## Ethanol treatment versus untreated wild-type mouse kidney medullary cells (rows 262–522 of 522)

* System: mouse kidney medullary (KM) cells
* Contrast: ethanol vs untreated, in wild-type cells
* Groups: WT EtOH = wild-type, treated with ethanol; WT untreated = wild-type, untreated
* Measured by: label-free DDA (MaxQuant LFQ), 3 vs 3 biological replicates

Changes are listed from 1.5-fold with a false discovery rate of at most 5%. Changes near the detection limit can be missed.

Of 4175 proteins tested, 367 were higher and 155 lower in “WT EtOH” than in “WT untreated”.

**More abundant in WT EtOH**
* Keap1 – Kelch-like ECH-associated protein 1 [Q9Z2X8]  2.7-fold
* Urod – Uroporphyrinogen decarboxylase [P70697]  2.6-fold
* Vps53 – Vacuolar protein sorting-associated protein 53 homolog [Q8CCB4]  2.6-fold
* Dync1i2 – Cytoplasmic dynein 1 intermediate chain 2 [O88487]  2.6-fold
* Cdk5 – Cyclin-dependent kinase 5 [P49615]  2.6-fold
* Hspb1 – Heat shock protein beta-1 [P14602]  2.6-fold
* Synrg – Synergin gamma [Q5SV85]  2.6-fold
* Drg2 – Developmentally-regulated GTP-binding protein 2 [Q9QXB9]  2.6-fold
* Mrtfb – Myocardin-related transcription factor B [P59759]  2.6-fold
* Pex5 – Peroxisomal targeting signal 1 receptor [O09012]  2.6-fold
* Klhl22 – Kelch-like protein 22 [Q99JN2]  2.6-fold
* Arhgef40 – Rho guanine nucleotide exchange factor 40 [Q3UPH7]  2.6-fold
* Zng1 – Zinc-regulated GTPase metalloprotein activator 1 [Q8VEH6]  2.6-fold
* Msi2 – RNA-binding protein Musashi homolog 2 [Q920Q6]  2.6-fold
* Scyl2 – SCY1-like protein 2 [Q8CFE4]  2.5-fold
* Vps25 – Vacuolar protein-sorting-associated protein 25 [Q9CQ80]  2.5-fold
* Hook3 – Protein Hook homolog 3 [Q8BUK6]  2.5-fold
* Vcpip1 – Deubiquitinating protein VCPIP1 [Q8CDG3]  2.5-fold
* Ppp6r1 – Serine/threonine-protein phosphatase 6 regulatory subunit 1 [Q7TSI3]  2.5-fold
* Hspbp1 – Hsp70-binding protein 1 [Q99P31]  2.5-fold
* Ric8a – Chaperone Ric-8A [Q3TIR3]  2.5-fold
* Prune1 – Exopolyphosphatase PRUNE1 [Q8BIW1]  2.5-fold
* Nfkb2 – Nuclear factor NF-kappa-B p100 subunit [Q9WTK5]  2.5-fold
* Usp47 – Ubiquitin carboxyl-terminal hydrolase 47 [Q8BY87]  2.5-fold
* Ivns1abp – Influenza virus NS1A-binding protein homolog [Q920Q8]  2.5-fold
* Arhgap17 – Rho GTPase-activating protein 17 [Q3UIA2]  2.5-fold
* Atxn10 – Ataxin-10 [P28658]  2.5-fold
* Abcf3 – ATP-binding cassette sub-family F member 3 [Q8K268]  2.5-fold
* Map4k5 – Mitogen-activated protein kinase kinase kinase kinase 5 [Q8BPM2]  2.5-fold
* Coro7 – Coronin-7 [Q9D2V7]  2.4-fold
* Ttc27 – Tetratricopeptide repeat protein 27 [Q8CD92]  2.4-fold
* Trim16 – Tripartite motif-containing protein 16 [Q99PP9]  2.4-fold
* Obsl1 – Obscurin-like protein 1 [D3YYU8]  2.4-fold
* Armc6 – Armadillo repeat-containing protein 6 [Q8BNU0]  2.4-fold
* Kank1 – KN motif and ankyrin repeat domains 1 [E9Q238]  2.4-fold
* Elp1 – Elongator complex protein 1 [Q7TT37]  2.4-fold
* Mthfd1 – C-1-tetrahydrofolate synthase, cytoplasmic [Q922D8]  2.4-fold
* Arhgef2 – Rho guanine nucleotide exchange factor 2 [Q60875]  2.4-fold
* Usp4 – Ubiquitin carboxyl-terminal hydrolase 4 [P35123]  2.4-fold
* Cryab – Alpha-crystallin B chain [P23927]  2.3-fold
* Ppp6r3 – Serine/threonine-protein phosphatase 6 regulatory subunit 3 [Q922D4]  2.3-fold
* Rnh1 – Ribonuclease inhibitor [Q91VI7]  2.3-fold
* Trim47 – E3 ubiquitin-protein ligase TRIM47 [Q8C0E3]  2.3-fold
* Stard13 – StAR-related lipid transfer protein 13 [Q923Q2]  2.3-fold
* Nfkb1 – Nuclear factor NF-kappa-B p105 subunit [P25799]  2.3-fold
* Vwa5a – von Willebrand factor A domain-containing protein 5A [Q99KC8]  2.3-fold
* Acaca – Acetyl-CoA carboxylase 1 [Q5SWU9]  2.3-fold
* Plin3 – Perilipin-3 [Q9DBG5]  2.3-fold
* Galk2 – N-acetylgalactosamine kinase [Q68FH4]  2.3-fold
* Ttk – Dual specificity protein kinase TTK [P35761]  2.3-fold
* Nt5c3b – 7-methylguanosine phosphate-specific 5'-nucleotidase [Q3UFY7]  2.3-fold
* Ube4b – Ubiquitin conjugation factor E4 B [Q9ES00]  2.3-fold
* Rela – Transcription factor p65 [Q04207]  2.3-fold
* Arfgap2 – ADP-ribosylation factor GTPase-activating protein 2 [Q99K28]  2.3-fold
* Pgls – 6-phosphogluconolactonase [Q9CQ60]  2.3-fold
* Kif11 – Kinesin-like protein KIF11 [Q6P9P6]  2.2-fold
* Ankhd1 – Ankyrin repeat and KH domain containing 1 [E9Q1M6]  2.2-fold
* Smad4 – Mothers against decapentaplegic homolog 4 [P97471]  2.2-fold
* Acbd6 – Acyl-CoA-binding domain-containing protein 6 [Q9D061]  2.2-fold
* Aak1 – AP2-associated protein kinase 1 [Q3UHJ0]  2.2-fold
* Ankrd28 – Serine/threonine-protein phosphatase 6 regulatory ankyrin repeat subunit A [Q505D1]  2.2-fold
* Snf8 – Vacuolar-sorting protein SNF8 [Q9CZ28]  2.2-fold
* Clasp1 – CLIP-associating protein 1 [A0A087WS18]  2.2-fold
* Nudt2 – Bis(5'-nucleosyl)-tetraphosphatase [asymmetrical] [P56380]  2.2-fold
* Ube2c – Ubiquitin-conjugating enzyme E2 C [Q9D1C1]  2.2-fold
* Umps – Uridine 5'-monophosphate synthase [P13439]  2.2-fold
* Mapk14 – Mitogen-activated protein kinase 14 [P47811]  2.2-fold
* Ap3d1 – AP-3 complex subunit delta-1 [O54774]  2.2-fold
* Bcar1 – Breast cancer anti-estrogen resistance protein 1 [Q61140]  2.1-fold
* Pbdc1 – Protein PBDC1 [Q9D0B6]  2.1-fold
* Casp8 – Caspase-8 [O89110]  2.1-fold
* Crlf3 – Cytokine receptor-like factor 3 [Q9Z2L7]  2.1-fold
* Dync1li1 – Cytoplasmic dynein 1 light intermediate chain 1 [Q8R1Q8]  2.1-fold
* Commd3 – COMM domain-containing protein 3 [Q63829]  2.1-fold
* Rps6ka3 – Ribosomal protein S6 kinase alpha-3 [P18654]  2.1-fold
* Cnn3 – Calponin-3 [Q9DAW9]  2.1-fold
* Usp9x – Ubiquitin carboxyl-terminal hydrolase 9X [P70398]  2.1-fold
* Kntc1 – Kinetochore-associated protein 1 [Q8C3Y4]  2.1-fold
* Fermt1 – Fermitin family homolog 1 [P59113]  2.1-fold
* Map3k20 – Mitogen-activated protein kinase kinase kinase 20 [Q9ESL4]  2.1-fold
* Dnajc7 – DnaJ homolog subfamily C member 7 [Q9QYI3]  2-fold
* Pafah1b3 – Platelet-activating factor acetylhydrolase IB subunit alpha1 [Q61205]  2-fold
* Nck1 – SH2/SH3 adapter protein Nck1 [Q99M51]  2-fold
* Lrrc47 – Leucine-rich repeat-containing protein 47 [Q505F5]  2-fold
* Pomp – Proteasome maturation protein [Q9CQT5]  2-fold
* Araf – Serine/threonine-protein kinase A-Raf [P04627]  2-fold
* Gnl1 – Guanine nucleotide-binding protein-like 1 [P36916]  2-fold
* Rufy3 – Protein RUFY3 [Q9D394]  2-fold
* Niban1 – Protein Niban 1 [Q3UW53]  2-fold
* Smad2 – Mothers against decapentaplegic homolog 2 [Q62432]  1.9-fold
* Dnajb1 – DnaJ homolog subfamily B member 1 [Q9QYJ3]  1.9-fold
* Ubl4a – Ubiquitin-like protein 4A [P21126]  1.9-fold
* Nedd4 – E3 ubiquitin-protein ligase NEDD4 [P46935]  1.9-fold
* Psmd5 – 26S proteasome non-ATPase regulatory subunit 5 [Q8BJY1]  1.9-fold
* Gemin5 – Gem-associated protein 5 [Q8BX17]  1.9-fold
* Tars1 – Threonine--tRNA ligase 1, cytoplasmic [Q9D0R2]  1.9-fold
* Zwint – Outer kinetochore KNL1 complex subunit ZWINT [Q9CQU5]  1.9-fold
* Dhfr – Dihydrofolate reductase [P00375]  1.9-fold
* Anxa3 – Annexin A3 [O35639]  1.9-fold
* Plekha2 – Pleckstrin homology domain-containing family A member 2 [Q9ERS5]  1.9-fold
* Ppp6c – Serine/threonine-protein phosphatase 6 catalytic subunit [Q9CQR6]  1.9-fold
* Dync1h1 – Cytoplasmic dynein 1 heavy chain 1 [Q9JHU4]  1.8-fold
* Tacc3 – Transforming acidic coiled-coil-containing protein 3 [Q9JJ11]  1.8-fold
* Dut – Deoxyuridine 5'-triphosphate nucleotidohydrolase [Q9CQ43]  1.8-fold
* Ipo4 – Importin-4 [Q8VI75]  1.8-fold
* Pcyt1a – Choline-phosphate cytidylyltransferase A [P49586]  1.8-fold
* Dock7 – Dedicator of cytokinesis protein 7 [Q8R1A4]  1.8-fold
* Ndc80 – Kinetochore protein NDC80 homolog [Q9D0F1]  1.8-fold
* Cnn2 – Calponin-2 [Q08093]  1.8-fold
* Pip4k2c – Phosphatidylinositol 5-phosphate 4-kinase type-2 gamma [Q91XU3]  1.8-fold
* Tuba4a – Tubulin alpha-4A chain [P68368]  1.8-fold
* Washc5 – WASH complex subunit 5 [Q8C2E7]  1.8-fold
* Diaph1 – Protein diaphanous homolog 1 [O08808]  1.8-fold
* Asns – Asparagine synthetase [glutamine-hydrolyzing] [Q61024]  1.8-fold
* Elob – Elongin-B [P62869]  1.8-fold
* Sbds – Ribosome maturation protein SBDS [P70122]  1.7-fold
* Ap3b1 – AP-3 complex subunit beta-1 [Q9Z1T1]  1.7-fold
* Mtpn – Myotrophin [P62774]  1.7-fold
* Iqgap3 – IQ motif containing GTPase activating protein 3 [F8VQ29]  1.7-fold
* Dctn1 – Dynactin subunit 1 [O08788]  1.7-fold
* Gsto1 – Glutathione S-transferase omega-1 [O09131]  1.7-fold
* Exoc1 – Exocyst complex component 1 [Q8R3S6]  1.7-fold
* Hsph1 – Heat shock protein 105 kDa [Q61699]  1.7-fold
* Txnl1 – Thioredoxin-like protein 1 [Q8CDN6]  1.6-fold
* Tns1 – Tensin-1 [E9Q0S6]  1.6-fold
* Ahsa1 – Activator of 90 kDa heat shock protein ATPase homolog 1 [Q8BK64]  1.6-fold
* Sec23ip – SEC23-interacting protein [Q6NZC7]  1.6-fold
* Copg1 – Coatomer subunit gamma-1 [Q9QZE5]  1.6-fold
* Sri – Sorcin [Q6P069]  1.6-fold
* Bag6 – Large proline-rich protein BAG6 [Q9Z1R2]  1.6-fold
* Arcn1 – Coatomer subunit delta [Q5XJY5]  1.5-fold
* Anp32b – Acidic leucine-rich nuclear phosphoprotein 32 family member B [Q9EST5]  1.5-fold
* Dnaja1 – DnaJ homolog subfamily A member 1 [P63037]  1.5-fold

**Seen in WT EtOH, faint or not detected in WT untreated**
* Samd4b – Protein Smaug homolog 2 [Q80XS6]  3/3 replicates
* Rictor – Rapamycin-insensitive companion of mTOR [Q6QI06]  3/3 replicates
* Cdc34 – Ubiquitin-conjugating enzyme E2 R1 [Q8CFI2]  3/3 replicates
* Ubap1 – Ubiquitin-associated protein 1 [Q8BH48]  3/3 replicates
* Nbea – Neurobeachin [Q9EPN1]  3/3 replicates
* Ndufb8 – NADH dehydrogenase [ubiquinone] 1 beta subcomplex subunit 8, mitochondrial [Q9D6J5]  3/3 replicates
* Tubgcp4 – Gamma-tubulin complex component 4 [Q9D4F8]  3/3 replicates
* Ptpn14 – Tyrosine-protein phosphatase non-receptor type 14 [Q62130]  3/3 replicates
* Nfxl1 – Nuclear transcription factor, X-box binding-like 1 [E9Q8I7]  3/3 replicates
* Dock11 – Dedicator of cytokinesis protein 11 [A2AF47]  3/3 replicates
* Znhit2 – Zinc finger HIT domain-containing protein 2 [Q9QY66]  3/3 replicates
* Myd88 – Myeloid differentiation primary response protein MyD88 [P22366]  3/3 replicates
* Isg20 – Interferon-stimulated gene 20 kDa protein [Q9JL16]  3/3 replicates
* Sh3bp2 – SH3 domain-binding protein 2 [Q06649]  3/3 replicates
* Ptk2b – Protein-tyrosine kinase 2-beta [Q9QVP9]  3/3 replicates
* Elmo3 – Engulfment and cell motility protein 3 [Q8BYZ7]  3/3 replicates
* Dok1 – Docking protein 1 [P97465]  3/3 replicates
* Acy1 – Aminoacylase-1 [Q99JW2]  3/3 replicates
* Slfn9 – Schlafen family member 9 [B1ARD6]  3/3 replicates
* Bub1 – Mitotic checkpoint serine/threonine-protein kinase BUB1 [O08901]  3/3 replicates
* Parp12 – Protein mono-ADP-ribosyltransferase PARP12 [Q8BZ20]  3/3 replicates
* Gtf2e2 – General transcription factor IIE subunit 2 [Q9D902]  3/3 replicates
* Pex39 – Peroxisomal biogenesis factor 39 [Q9D727]  3/3 replicates
* Mcc – Mutated in colorectal cancers [G3UW40]  3/3 replicates
* Lgals9 – Galectin-9 [O08573]  3/3 replicates
* Inpp5f – Phosphatidylinositide phosphatase SAC2 [Q8CDA1]  3/3 replicates
* Asb6 – Ankyrin repeat and SOCS box protein 6 [Q91ZU1]  3/3 replicates
* Gpsm1 – G-protein-signaling modulator 1 [Q6IR34]  3/3 replicates
* Wdr7 – WD repeat-containing protein 7 [Q920I9]  3/3 replicates
* Gsk3a – Glycogen synthase kinase-3 alpha [Q2NL51]  3/3 replicates
* Wdfy3 – WD repeat and FYVE domain-containing protein 3 [Q6VNB8]  3/3 replicates
* Gnpnat1 – Glucosamine 6-phosphate N-acetyltransferase [Q9JK38]  3/3 replicates
* Tead1 – Transcriptional enhancer factor TEF-1 [P30051]  3/3 replicates
* Rilpl1 – RILP-like protein 1 [Q9JJC6]  3/3 replicates
* Asap1 – Arf-GAP with SH3 domain, ANK repeat and PH domain-containing protein 1 [Q9QWY8]  3/3 replicates
* Ubr1 – E3 ubiquitin-protein ligase UBR1 [O70481]  3/3 replicates
* Gripap1 – GRIP1-associated protein 1 [Q8VD04]  3/3 replicates
* Trappc6b – Trafficking protein particle complex subunit 6B [Q9D289]  3/3 replicates
* Nxn – Nucleoredoxin [P97346]  3/3 replicates
* Stat1 – Signal transducer and activator of transcription 1 [P42225]  3/3 replicates
* Mapk8 – Mitogen-activated protein kinase 8 [Q91Y86]  3/3 replicates
* Paat – ATPase PAAT [Q9D2Q3]  3/3 replicates
* Ntan1 – Protein N-terminal asparagine amidohydrolase [Q64311]  3/3 replicates
* Zdhhc5 – Palmitoyltransferase ZDHHC5 [Q8VDZ4]  3/3 replicates
* Ccdc186 – Coiled-coil domain-containing protein 186 [Q8C9S4]  3/3 replicates
* Lrsam1 – E3 ubiquitin-protein ligase LRSAM1 [Q80ZI6]  3/3 replicates
* Ctu1 – Cytoplasmic tRNA 2-thiolation protein 1 [Q99J10]  3/3 replicates
* Echdc1 – Ethylmalonyl-CoA decarboxylase [Q9D9V3]  3/3 replicates
* Smg7 – Nonsense-mediated mRNA decay factor SMG7 [Q5RJH6]  3/3 replicates
* Ptpre – Receptor-type tyrosine-protein phosphatase epsilon [P49446]  3/3 replicates
* Pik3r2 – Phosphatidylinositol 3-kinase regulatory subunit beta [O08908]  3/3 replicates
* Haus7 – HAUS augmin-like complex subunit 7 [Q8BKT8]  3/3 replicates
* Trim27 – Zinc finger protein RFP [Q62158]  3/3 replicates
* Lgalsl – Galectin-related protein [Q8VED9]  3/3 replicates
* Serpinb5 – Serpin B5 [P70124]  3/3 replicates
* Sphk2 – Sphingosine kinase 2 [Q9JIA7]  3/3 replicates
* Q91WD4 – UPF0415 protein C7orf25 homolog  3/3 replicates
* Dab2ip – Disabled homolog 2-interacting protein [Q3UHC7]  3/3 replicates
* Mal2 – Protein MAL2 [Q8BI08]  3/3 replicates
* Hacd3 – Very-long-chain (3R)-3-hydroxyacyl-CoA dehydratase 3 [Q8K2C9]  3/3 replicates
* Als2cl – ALS2 C-terminal-like protein [Q60I26]  3/3 replicates
* Otulin – Ubiquitin thioesterase otulin [Q3UCV8]  3/3 replicates
* Dvl3 – Segment polarity protein dishevelled homolog DVL-3 [Q61062]  3/3 replicates
* Unc119 – Protein unc-119 homolog A [Q9Z2R6]  3/3 replicates
* Mlh1 – DNA mismatch repair protein Mlh1 [Q9JK91]  3/3 replicates
* Suds3 – Sin3 histone deacetylase corepressor complex component SDS3 [Q8BR65]  3/3 replicates
* Ttc21b – Tetratricopeptide repeat protein 21B [Q0HA38]  3/3 replicates
* Map3k4 – Mitogen-activated protein kinase kinase kinase 4 [O08648]  3/3 replicates
* Stk38l – Serine/threonine-protein kinase 38-like [Q7TSE6]  3/3 replicates
* Hspb6 – Heat shock protein beta-6 [Q5EBG6]  3/3 replicates
* Spdl1 – Protein Spindly [Q923A2]  3/3 replicates
* Tnk2 – Activated CDC42 kinase 1 [O54967]  3/3 replicates
* Sh2b1 – SH2B adapter protein 1 [Q91ZM2]  3/3 replicates
* Sos1 – Son of sevenless homolog 1 [Q62245]  3/3 replicates
* Med10 – Mediator of RNA polymerase II transcription subunit 10 [Q9CXU0]  3/3 replicates
* Dnajc21 – DnaJ homolog subfamily C member 21 [E9Q8D0]  3/3 replicates
* Hmces – Abasic site processing protein HMCES [Q8R1M0]  3/3 replicates
* Esrp2 – Epithelial splicing regulatory protein 2 [Q8K0G8]  3/3 replicates
* Nek6 – Serine/threonine-protein kinase Nek6 [Q9ES70]  3/3 replicates
* Mtcl1 – Microtubule cross-linking factor 1 [Q3UHU5]  3/3 replicates
* Il1rn – Interleukin-1 receptor antagonist protein [P25085]  3/3 replicates
* Bud13 – BUD13 homolog [Q8R149]  3/3 replicates
* Nanp – N-acylneuraminate-9-phosphatase [Q9CPT3]  3/3 replicates
* Wdr59 – GATOR2 complex protein WDR59 [Q8C0M0]  3/3 replicates
* Riok3 – Serine/threonine-protein kinase RIO3 [Q9DBU3]  3/3 replicates
* Ift140 – Intraflagellar transport protein 140 homolog [E9PY46]  3/3 replicates
* Dync2li1 – Cytoplasmic dynein 2 light intermediate chain 1 [Q8K0T2]  3/3 replicates
* Mex3d – RNA-binding protein MEX3D [Q3UE17]  3/3 replicates
* Haus8 – HAUS augmin-like complex subunit 8 [Q99L00]  3/3 replicates
* Igf2r – Cation-independent mannose-6-phosphate receptor [Q07113]  3/3 replicates
* Appbp2 – Amyloid protein-binding protein 2 [Q9DAX9]  3/3 replicates
* Zfp36l1 – mRNA decay activator protein ZFP36L1 [P23950]  3/3 replicates
* Lin54 – Protein lin-54 homolog [Q571G4]  3/3 replicates
* Ube2j1 – Ubiquitin-conjugating enzyme E2 J1 [Q9JJZ4]  3/3 replicates
* Haus6 – HAUS augmin-like complex, subunit 6 [Q6NV99]  3/3 replicates
* Rufy2 – RUN and FYVE domain-containing protein 2 [Q8R4C2]  3/3 replicates
* Irgq – Immunity-related GTPase family Q protein [Q8VIM9]  3/3 replicates
* Metap1d – Methionine aminopeptidase 1D, mitochondrial [Q9CPW9]  3/3 replicates
* Bud23 – 18S rRNA (guanine-N(7))-methyltransferase [Q9CY21]  3/3 replicates
* Ahdc1 – Transcription factor Gibbin [Q6PAL7]  3/3 replicates
* Ift80 – Intraflagellar transport protein 80 homolog [Q8K057]  3/3 replicates
* Traf6 – TNF receptor-associated factor 6 [P70196]  3/3 replicates
* Gclc – Glutamate--cysteine ligase catalytic subunit [P97494]  3/3 replicates

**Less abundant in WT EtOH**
* Ncl – Nucleolin [P09405]  1.6-fold
* Hnrnpul1 – Heterogeneous nuclear ribonucleoprotein U-like protein 1 [Q8VDM6]  1.6-fold
* Numa1 – Nuclear mitotic apparatus protein 1 [E9Q7G0]  1.6-fold
* Mybbp1a – Myb-binding protein 1A [Q7TPV4]  1.6-fold
* Hnrnpd – Heterogeneous nuclear ribonucleoprotein D0 [Q60668]  1.5-fold
* Srsf3 – Serine/arginine-rich splicing factor 3 [P84104]  1.5-fold
* Pds5a – Sister chromatid cohesion protein PDS5 homolog A [Q6A026]  1.5-fold
* Lgals1 – Galectin-1 [P16045]  1.5-fold

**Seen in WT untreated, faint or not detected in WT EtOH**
* Supt7l – STAGA complex 65 subunit gamma [Q9CZV5]  3/3 replicates
* Kin – DNA/RNA-binding protein KIN17 [Q8K339]  3/3 replicates
* Ankrd40 – Ankyrin repeat domain-containing protein 40 [Q5SUE8]  3/3 replicates
* Kifc5b – Kinesin-like protein [E9PUA5]  3/3 replicates
* Akirin2 – Akirin-2 [B1AXD8]  3/3 replicates
* Arl15 – ADP-ribosylation factor-like protein 15 [Q8BGR6]  3/3 replicates
* Aff4 – AF4/FMR2 family member 4 [Q9ESC8]  3/3 replicates
* Rbm15b – Putative RNA-binding protein 15B [Q6PHZ5]  3/3 replicates
* Ap1ar – AP1AR [E9PYF7]  3/3 replicates
* Crebbp – Histone lysine acetyltransferase CREBBP [P45481]  3/3 replicates
* Man1b1 – Endoplasmic reticulum mannosyl-oligosaccharide 1,2-alpha-mannosidase [A2AJ15]  3/3 replicates
* Serpine1 – Plasminogen activator inhibitor 1 [P22777]  3/3 replicates
* Bhlhe40 – Class E basic helix-loop-helix protein 40 [O35185]  3/3 replicates
* Tmem132a – Transmembrane protein 132A [Q922P8]  3/3 replicates
* Nrp2 – Neuropilin-2 [O35375]  3/3 replicates
* Cdk19 – Cyclin-dependent kinase 19 [Q8BWD8]  3/3 replicates
* Baz1a – Bromodomain adjacent to zinc finger domain protein 1A [O88379]  3/3 replicates